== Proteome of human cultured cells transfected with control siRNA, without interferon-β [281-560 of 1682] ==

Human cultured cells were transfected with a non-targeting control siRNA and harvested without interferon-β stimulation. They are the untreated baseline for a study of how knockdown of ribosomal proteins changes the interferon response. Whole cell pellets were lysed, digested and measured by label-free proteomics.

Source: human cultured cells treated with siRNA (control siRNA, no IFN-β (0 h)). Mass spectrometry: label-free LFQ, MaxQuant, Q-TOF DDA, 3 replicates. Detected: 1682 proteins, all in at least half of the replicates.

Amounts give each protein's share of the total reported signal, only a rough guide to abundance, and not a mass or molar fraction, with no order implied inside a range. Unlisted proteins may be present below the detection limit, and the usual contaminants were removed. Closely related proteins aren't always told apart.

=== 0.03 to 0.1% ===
- AARS1, Alanine--tRNA ligase, cytoplasmic
- ACAA2, 3-ketoacyl-CoA thiolase, mitochondrial
- ACAT1, Acetyl-CoA acetyltransferase, mitochondrial
- ACO2, Aconitate hydratase, mitochondrial
- ACSL3, Fatty acid CoA ligase Acsl3
- ACSL4, Long-chain-fatty-acid--CoA ligase 4
- ACTR3, Actin-related protein 3
- ADAR, Double-stranded RNA-specific adenosine deaminase
- AHNAK2, Protein AHNAK2
- AIFM1, Apoptosis-inducing factor 1, mitochondrial
- AIMP1, Aminoacyl tRNA synthase complex-interacting multifunctional protein 1
- AK2, Adenylate kinase 2, mitochondrial
- AKAP12, A-kinase anchor protein 12
- ALCAM, CD166 antigen
- ALDH3A2, Aldehyde dehydrogenase family 3 member A2
- ALYREF, THO complex subunit 4
- ANP32A, Acidic leucine-rich nuclear phosphoprotein 32 family member A
- ANP32B, Acidic leucine-rich nuclear phosphoprotein 32 family member B
- ANXA3, Annexin A3
- AP2B1, AP-2 complex subunit beta
- APEX1, DNA repair nuclease/redox regulator APEX1
- APMAP, Adipocyte plasma membrane-associated protein
- ARF1, ADP-ribosylation factor 1
- ARHGDIA, Rho GDP-dissociation inhibitor 1
- ATP1A1, Sodium/potassium-transporting ATPase subunit alpha-1
- ATP5PB, ATP synthase peripheral stalk subunit b, mitochondrial
- ATP5PF, ATP synthase peripheral stalk subunit F6, mitochondrial
- ATP5PO, ATP synthase peripheral stalk subunit OSCP, mitochondrial
- B2M, Beta-2-microglobulin
- BANF1, Barrier-to-autointegration factor
- BCAP31, B-cell receptor-associated protein 31
- BLVRB, Flavin reductase (NADPH)
- BSG, Basigin
- C1QBP, Complement component 1 Q subcomponent-binding protein, mitochondrial
- CACYBP, Calcyclin-binding protein
- CALD1, Caldesmon
- CALM2, Calmodulin
- CALU, Calumenin
- CAND1, Cullin-associated NEDD8-dissociated protein 1
- CAP1, Adenylyl cyclase-associated protein 1
- CAPZB, F-actin-capping protein subunit beta
- CAST, Calpastatin
- CCAR2, Cell cycle and apoptosis regulator protein 2
- CCT7, T-complex protein 1 subunit eta
- CDC42, Cell division control protein 42 homolog
- CLTA, Clathrin light chain A
- COPA, Coatomer subunit alpha
- COPB1, Coatomer subunit beta
- COPG1, Coatomer subunit gamma-1
- CORO1C, Coronin-1C
- COTL1, Coactosin-like protein
- COX5B, Cytochrome c oxidase subunit 5B, mitochondrial
- COX6B1, Cytochrome c oxidase subunit 6B1
- COX6C, Cytochrome c oxidase subunit 6C
- CRIP1, Cysteine-rich protein 1
- CRYZ, Quinone oxidoreductase
- CSTB, Cystatin-B
- CTNND1, Catenin delta-1
- CTTN, Src substrate cortactin
- CYCS, Cytochrome c
- DARS1, Aspartate--tRNA ligase, cytoplasmic
- DBI, Acyl-CoA-binding protein
- DDOST, Dolichyl-diphosphooligosaccharide--protein glycosyltransferase 48 kDa subunit
- DDX1, ATP-dependent RNA helicase DDX1
- DDX17, Probable ATP-dependent RNA helicase DDX17
- DDX21, Nucleolar RNA helicase 2
- DDX39B, Spliceosome RNA helicase DDX39B
- DLD, Dihydrolipoyl dehydrogenase, mitochondrial
- DNAJA1, DnaJ homolog subfamily A member 1
- DSTN, Destrin
- DYNLL1, Dynein light chain 1, cytoplasmic
- ECH1, Delta(3,5)-Delta(2,4)-dienoyl-CoA isomerase, mitochondrial
- ECHS1, Enoyl-CoA hydratase, mitochondrial
- EEF1A2, Elongation factor 1-alpha 2
- EEF1B2, Elongation factor 1-beta
- EFTUD2, 116 kDa U5 small nuclear ribonucleoprotein component
- EHD1, EH domain-containing protein 1
- EIF2AK2, Interferon-induced, double-stranded RNA-activated protein kinase
- EIF2S1, Eukaryotic translation initiation factor 2 subunit 1
- EIF2S3/EIF2S3B, Eukaryotic translation initiation factor 2 subunit 3
- EIF3C/EIF3CL, Eukaryotic translation initiation factor 3 subunit C
- EIF4G1, Eukaryotic translation initiation factor 4 gamma 1
- EIF4H, Eukaryotic translation initiation factor 4H
- ENO2, Gamma-enolase
- ERH, Enhancer of rudimentary homolog
- ERO1A, ERO1-like protein alpha
- ERP29, Endoplasmic reticulum resident protein 29
- FABP5, Fatty acid-binding protein 5
- FBL, rRNA 2'-O-methyltransferase fibrillarin
- FDXR, NADPH:adrenodoxin oxidoreductase, mitochondrial
- FKBP3, Peptidyl-prolyl cis-trans isomerase FKBP3
- FKBP4, Peptidyl-prolyl cis-trans isomerase FKBP4
- FSCN1, Fascin
- FTL, Ferritin light chain
- FUBP1, Far upstream element-binding protein 1
- FUS, RNA-binding protein FUS
- G3BP1, Ras GTPase-activating protein-binding protein 1
- GCN1, Stalled ribosome sensor GCN1
- GLRX3, Glutaredoxin-3
- GLS, Glutaminase kidney isoform, mitochondrial
- GRHPR, Glyoxylate reductase/hydroxypyruvate reductase
- GSR, Glutathione reductase, mitochondrial
- GSTK1, Glutathione S-transferase kappa 1
- H1-0, Histone H1.0
- H1-2, Histone H1.2
- H2AZ2/H2AZ1, Histone H2A.V
- HLA-B, HLA class I histocompatibility antigen, B alpha chain
- HLA-C, HLA class I histocompatibility antigen, C alpha chain
- HMGB3, High mobility group protein B3
- HNRNPAB, Heterogeneous nuclear ribonucleoprotein A/B
- HNRNPDL, Heterogeneous nuclear ribonucleoprotein D-like
- HNRNPH3, Heterogeneous nuclear ribonucleoprotein H3
- HNRNPR, Heterogeneous nuclear ribonucleoprotein R
- HNRNPUL2, Heterogeneous nuclear ribonucleoprotein U-like protein 2
- HPRT1, Hypoxanthine-guanine phosphoribosyltransferase
- HSPH1, Heat shock protein 105 kDa
- HYOU1, Hypoxia up-regulated protein 1
- IARS2, Isoleucine--tRNA ligase, mitochondrial
- IGF2BP1, Insulin-like growth factor 2 mRNA-binding protein 1
- IGF2BP3, Insulin-like growth factor 2 mRNA-binding protein 3
- ILF2, Interleukin enhancer-binding factor 2
- IMPDH2, Inosine-5'-monophosphate dehydrogenase 2
- ITGA2, Integrin alpha-2
- ITGA3, Integrin alpha-3
- JUP, Junction plakoglobin
- KHSRP, Far upstream element-binding protein 2
- LMNB1, Lamin-B1
- LTA4H, Leukotriene A-4 hydrolase
- MAP4, Microtubule-associated protein 4
- MAPRE1, Microtubule-associated protein RP/EB family member 1
- MARS1, Methionine--tRNA ligase, cytoplasmic
- MDH1, Malate dehydrogenase, cytoplasmic
- MGST1, Microsomal glutathione S-transferase 1
- MIF, Macrophage migration inhibitory factor
- MT-CO2, Cytochrome c oxidase subunit 2
- MTPN, Myotrophin
- MYBBP1A, Myb-binding protein 1A
- MYL12A/MYL12B/MYL9, Myosin regulatory light chain 12A
- MYO1C, Unconventional myosin-Ic
- MYOF, Myoferlin
- NDRG1, Protein NDRG1
- NDUFS1, NADH-ubiquinone oxidoreductase 75 kDa subunit, mitochondrial
- NEDD8, Ubiquitin-like protein NEDD8
- NNMT, Nicotinamide N-methyltransferase
- NOP56, Nucleolar protein 56
- NPEPPS, Puromycin-sensitive aminopeptidase
- NSFL1C, NSFL1 cofactor p47
- NUMA1, Nuclear mitotic apparatus protein 1
- P4HA1, Prolyl 4-hydroxylase subunit alpha-1
- PAICS, Bifunctional phosphoribosylaminoimidazole carboxylase/phosphoribosylaminoimidazole succinocarboxamide synthetase
- PARP1, Poly [ADP-ribose] polymerase 1
- PCBP2/PCBP3, Poly(rC)-binding protein 2
- PCNA, Proliferating cell nuclear antigen
- PDCD5, Programmed cell death protein 5
- PDCD6IP, Programmed cell death 6-interacting protein
- PLIN3, Perilipin-3
- PNPT1, Polyribonucleotide nucleotidyltransferase 1, mitochondrial
- PON2, Serum paraoxonase/arylesterase 2
- POR, NADPH--cytochrome P450 reductase
- PPA1, Inorganic pyrophosphatase
- PPP1CA, Serine/threonine-protein phosphatase PP1-alpha catalytic subunit
- PPP2R1A, Serine/threonine-protein phosphatase 2A 65 kDa regulatory subunit A alpha isoform
- PRDX4, Peroxiredoxin-4
- PRDX5, Peroxiredoxin-5, mitochondrial
- PRKCSH, Glucosidase 2 subunit beta
- PRPF8, Pre-mRNA-processing-splicing factor 8
- PSMA1, Proteasome subunit alpha type-1
- PSMA2, Proteasome subunit alpha type-2
- PSMA6, Proteasome subunit alpha type-6
- PSMA7, Proteasome subunit alpha type-7
- PSMC1, 26S proteasome regulatory subunit 4
- PSMC2, 26S proteasome regulatory subunit 7
- PSMC5, 26S proteasome regulatory subunit 8
- PSMC6, 26S proteasome regulatory subunit 10B
- PSMD1, 26S proteasome non-ATPase regulatory subunit 1
- PSMD11, 26S proteasome non-ATPase regulatory subunit 11
- PSMD13, 26S proteasome non-ATPase regulatory subunit 13
- PSMD2, 26S proteasome non-ATPase regulatory subunit 2
- PSME2, Proteasome activator complex subunit 2
- PTGES3, Prostaglandin E synthase 3
- PTGR1, Prostaglandin reductase 1
- PTGS2, Prostaglandin G/H synthase 2
- PYGB, Glycogen phosphorylase, brain form
- RAB11B/RAB11A, Ras-related protein Rab-11B
- RAC1, Ras-related C3 botulinum toxin substrate 1
- RARS1, Arginine--tRNA ligase, cytoplasmic
- RBM14, RNA-binding protein 14
- RCN1, Reticulocalbin-1
- RDX, Radixin
- RHOC, Rho-related GTP-binding protein RhoC
- RNH1, Ribonuclease inhibitor
- RPL11, Large ribosomal subunit protein uL5
- RPL13A, Large ribosomal subunit protein uL13
- RPL14, Large ribosomal subunit protein eL14
- RPL18A, Large ribosomal subunit protein eL20
- RPL21, Large ribosomal subunit protein eL21
- RPL22, Large ribosomal subunit protein eL22
- RPL24, Large ribosomal subunit protein eL24
- RPL27, Large ribosomal subunit protein eL27
- RPL27A, Large ribosomal subunit protein uL15
- RPL28, Large ribosomal subunit protein eL28
- RPL29, Large ribosomal subunit protein eL29
- RPL30, Large ribosomal subunit protein eL30
- RPL35, Large ribosomal subunit protein uL29
- RPL9, Large ribosomal subunit protein uL6
- RPLP1, Large ribosomal subunit protein P1
- RPN2, Dolichyl-diphosphooligosaccharide--protein glycosyltransferase subunit 2
- RPS14, Small ribosomal subunit protein uS11
- RPS15A, Small ribosomal subunit protein uS8
- RPS16, Small ribosomal subunit protein uS9
- RPS17, Small ribosomal subunit protein eS17
- RPS19, Small ribosomal subunit protein eS19
- RPS20, Small ribosomal subunit protein uS10
- RPS21, Small ribosomal subunit protein eS21
- RPS7, Small ribosomal subunit protein eS7
- RPS9, Small ribosomal subunit protein uS4
- RSL1D1, Ribosomal L1 domain-containing protein 1
- RTN4, Reticulon-4
- RUVBL1, RuvB-like 1
- S100A4, Protein S100-A4
- SAMHD1, Deoxynucleoside triphosphate triphosphohydrolase SAMHD1
- SDHA, Succinate dehydrogenase [ubiquinone] flavoprotein subunit, mitochondrial
- SEPTIN2, Septin-2
- SEPTIN9, Septin-9
- SERBP1, SERPINE1 mRNA-binding protein 1
- SERPINB1, Leukocyte elastase inhibitor
- SET, Protein SET
- SF3B2, Splicing factor 3B subunit 2
- SFN, 14-3-3 protein sigma
- SFXN1, Sideroflexin-1
- SHMT2, Serine hydroxymethyltransferase, mitochondrial
- SLC25A10, Mitochondrial dicarboxylate carrier
- SLC25A6, ADP/ATP translocase 3
- SNRPD2, Small nuclear ribonucleoprotein Sm D2
- SRSF1, Serine/arginine-rich splicing factor 1
- SRSF2, Serine/arginine-rich splicing factor 2
- SRSF3, Serine/arginine-rich splicing factor 3
- SRSF7, Serine/arginine-rich splicing factor 7
- SSB, Lupus La protein
- SSBP1, Single-stranded DNA-binding protein, mitochondrial
- ST13/ST13P5, Hsc70-interacting protein
- STOML2, Stomatin-like protein 2, mitochondrial
- TBCA, Tubulin-specific chaperone A
- TMED10, Transmembrane emp24 domain-containing protein 10
- TMPO, Lamina-associated polypeptide 2, isoform alpha
- TOMM40, Mitochondrial import receptor subunit TOM40 homolog
- TOMM70, Mitochondrial import receptor subunit TOM70
- TOP1, DNA topoisomerase 1
- TPR, Nucleoprotein TPR
- TPT1, Translationally-controlled tumor protein
- TRAP1, Heat shock protein 75 kDa, mitochondrial
- TRIM28, Transcription intermediary factor 1-beta
- TUBB3, Tubulin beta-3 chain
- TXNDC5, Thioredoxin domain-containing protein 5
- UBA2, SUMO-activating enzyme subunit 2
- UBE2N/UBE2NL, Ubiquitin-conjugating enzyme E2 N
- UGP2, UTP--glucose-1-phosphate uridylyltransferase
- UQCRC2, Cytochrome b-c1 complex subunit 2, mitochondrial
- VAPA, Vesicle-associated membrane protein-associated protein A
- VAT1, Synaptic vesicle membrane protein VAT-1 homolog
- WARS1, Tryptophan--tRNA ligase, cytoplasmic
- WDR1, WD repeat-containing protein 1
- XRN2, 5'-3' exoribonuclease 2
- YBX1, Y-box-binding protein 1
- YWHAB, 14-3-3 protein beta/alpha
- ZC3HAV1, Zinc finger CCCH-type antiviral protein 1

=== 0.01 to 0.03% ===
- ARCN1, Coatomer subunit delta
- ATP5PD, ATP synthase peripheral stalk subunit d, mitochondrial
- EIF3B, Eukaryotic translation initiation factor 3 subunit B
- ERP44, Endoplasmic reticulum resident protein 44
- FKBP1A, Peptidyl-prolyl cis-trans isomerase FKBP1A
- GSTO1, Glutathione S-transferase omega-1
- H1-10, Histone H1.10
- IDH2, Isocitrate dehydrogenase [NADP], mitochondrial
- NIBAN2, Protein Niban 2
- PDLIM5, PDZ and LIM domain protein 5
- PFAS, Phosphoribosylformylglycinamidine synthase
- PRPF19, Pre-mRNA-processing factor 19
- PSMC3, 26S proteasome regulatory subunit 6A
- SNRPA, U1 small nuclear ribonucleoprotein A